== Castor zinc finger 1 (Casz1), Rattus norvegicus [F1M0M0] ==

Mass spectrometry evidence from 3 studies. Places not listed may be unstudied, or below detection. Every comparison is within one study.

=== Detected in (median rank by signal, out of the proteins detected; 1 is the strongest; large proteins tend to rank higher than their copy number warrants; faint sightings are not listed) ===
  atrial cardiomyocytes [no. 1800 of 4400 (1 study)]
  primitive heart tube [no. 2700 of 7100 (1 study)]
  heart [no. 4100 of 6700 (1 study)]